Proteome of fresh-frozen rat testis (rows 1–217 of 2827)

Whole rat testis was snap-frozen on dry ice and processed with a rapid one-pot protocol. Proteins are heat-denatured, reduced and alkylated, the tissue is bead-beaten, and trypsin digestion is carried out under pressure cycling. Peptides were measured by data-independent acquisition mass spectrometry.

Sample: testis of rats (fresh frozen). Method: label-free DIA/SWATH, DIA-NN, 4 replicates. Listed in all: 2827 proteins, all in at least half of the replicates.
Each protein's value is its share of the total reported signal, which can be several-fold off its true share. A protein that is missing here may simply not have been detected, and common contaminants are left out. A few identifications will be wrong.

Rank	Gene	Share (%)
1	Hbb	8.2
2	Hba1	3.3
3	H2bc1	3.1
4	Alb	2.8
5	Actg2/Acta1	2.5
6	Pebp1	2.1
7	H4c2	2
8	Fabp9	1.6
9	Hspa2	1.4
10	Actb/Actg1	1.4
11	Tubb4b	1.3
12	Tubb5/Tubb2a/Tubb2b/…	1.2
13	Rps27a	1.2
14	H3-3b	1.1
15	Hsp90aa1	1
16	Ppia	1
17	P11517	0.91
18	Sod1	0.81
19	Prdx4	0.78
20	Hspa1l	0.74
21	Tuba4a/Tuba3a/Tuba8/…	0.73
22	Odf1	0.61
23	Tf	0.57
24	Gapdh	0.55
25	Calr	0.5
26	Tuba3a	0.46
27	Gpx4	0.46
28	Tubb3	0.45
29	Gstm1	0.43
30	Atp5f1a	0.43
31	Eef1a1	0.43
32	Fabp3	0.41
33	Prdx1	0.41
34	Hsp90b1	0.41
35	Tuba1c	0.39
36	Gstm2	0.39
37	Hspa5	0.38
38	Vim	0.38
39	Pdia3	0.38
40	Ywhaz	0.37
41	Col1a1	0.37
42	Ces1d	0.36
43	Q00715	0.35
44	Park7	0.35
45	Pgp	0.34
46	Atp5f1b	0.34
47	Dbi	0.33
48	Mif	0.33
49	Calm1/Calm2/Calm3	0.32
50	Gstm5	0.32
51	Akr1b1	0.32
52	Vdac2	0.32
53	Eno1	0.31
54	RMISv2	0.3
55	Prdx6	0.3
56	Trap1	0.3
57	Slc2a3	0.29
58	Mt-co2	0.29
59	Hspa8	0.29
60	Cabs1	0.28
61	Ptges3	0.28
62	Col1a2	0.28
63	Aldh2	0.28
64	H2aj/H2ac18	0.28
65	Odf2	0.27
66	H1-4	0.27
67	Hint1	0.26
68	Asrgl1	0.25
69	Ldhb	0.25
70	Hnrnpa2b1	0.25
71	Glul	0.24
72	Pkm	0.23
73	Hmgcs2	0.23
74	Hspe1	0.22
75	Hsp90ab1	0.21
76	Vcp	0.21
77	Akap4	0.21
78	Prdx2	0.2
79	Acta1	0.2
80	Ywhae	0.19
81	Gstm7	0.19
82	A1i3/Mug1/Mug2	0.18
83	Serpina1	0.18
84	Cox5b	0.17
85	Cox4i1	0.17
86	Ldhc	0.16
87	Ran	0.16
88	Nme2/Nme1	0.16
89	Eif4a2	0.16
90	Dbil5	0.16
91	Hnrnpa3	0.16
92	Gsta3	0.15
93	Spata20	0.15
94	Tpi1	0.15
95	Slc25a4/Slc25a5	0.15
96	Nmes1	0.15
97	Ldha	0.14
98	Cox5a	0.14
99	Eno3	0.14
100	Hnrnpk	0.14
101	Nasp	0.14
102	Cct3	0.14
103	Acaa2	0.14
104	Aldoa	0.14
105	Isyna1	0.13
106	Ass1	0.13
107	Cfl1	0.13
108	Hadhb	0.13
109	Anxa5	0.13
110	Pfn1	0.13
111	Stip1	0.13
112	Ttr	0.13
113	Eno2	0.13
114	Sccpdh	0.12
115	Mdh2	0.12
116	Lgals1	0.12
117	Aldh1a7/Aldh1a1	0.12
118	Hadha	0.12
119	Ces1e	0.12
120	Gsta1/Gsta2	0.12
121	H1-6	0.12
122	Vdac3	0.12
123	Igh-1a	0.12
124	Tbca	0.12
125	Cct4	0.12
126	Cbr1	0.12
127	Eef1g	0.12
128	Arf1	0.11
129	Hagh	0.11
130	Rplp2	0.11
131	Tcp11	0.11
132	Adh1	0.11
133	Eef2	0.11
134	Igg-2a	0.11
135	P01835	0.11
136	Pabpc1	0.11
137	Pdilt	0.11
138	Cct2	0.1
139	Pgk1	0.1
140	Pgam2	0.1
141	Cyct	0.1
142	Mdh1	0.099
143	Ddx39a/Ddx39b	0.098
144	Rab35	0.097
145	Eif5a	0.096
146	Tcp1	0.096
147	H1-1	0.095
148	Cct5	0.094
149	Rpl6	0.093
150	Hspd1	0.093
151	Uchl1	0.092
152	Aldh9a1	0.092
153	Ube2n	0.091
154	Cisd1	0.089
155	Hnrnpu	0.089
156	Oxct2a	0.089
157	Eef1d	0.089
158	Canx	0.087
159	Cox6c2	0.085
160	Hspa9	0.085
161	Serpina3l	0.084
162	Slc25a5	0.084
163	Ahsg	0.084
164	Fth1	0.084
165	Vapa	0.083
166	Cby2	0.083
167	C3	0.082
168	Gstp1	0.082
169	Fabp1	0.081
170	Cs	0.081
171	Carhsp1	0.08
172	Pdia6	0.079
173	Lrrc46	0.079
174	Trim28	0.079
175	Myl6	0.078
176	Glrx3	0.078
177	Hpx	0.078
178	Rack1	0.078
179	Gsta4	0.078
180	Npm1	0.076
181	Phgdh	0.075
182	Serpina3k	0.075
183	Oaz3	0.074
184	Dlat	0.074
185	Ddx4	0.073
186	Cd59	0.073
187	Arhgdia	0.072
188	Mgst1	0.072
189	Hnrnpd	0.072
190	St13	0.072
191	Txn	0.07
192	Tagln	0.07
193	Arl3	0.069
194	Suclg1	0.069
195	Gapdhs	0.069
196	Tkfc	0.068
197	Ywhaq	0.068
198	Psma1	0.068
199	Rida	0.068
200	Ybx3	0.067
201	Prdx5	0.067
202	Cfap36	0.067
203	Cltc	0.067
204	Pgam1	0.066
205	Slc25a3	0.066
206	Hnrnpm	0.066
207	Rps6	0.065
208	Atp5po	0.065
209	Tex101	0.065
210	Rps18	0.064
211	Dld	0.064
212	Nrdc	0.064
213	Acsbg1	0.064
214	Fkbp1a	0.064
215	Rpl7a	0.064
216	Rab11b	0.064
217	Akr1a1	0.064

Germ-cell proteins are prominent, among them fatty acid-binding protein 9, the chaperones HSPA2 and HSPA1L, and the sperm-tail protein ODF1. Histones and several tubulins are also abundant. Haemoglobin and albumin near the top largely come from blood in the tissue.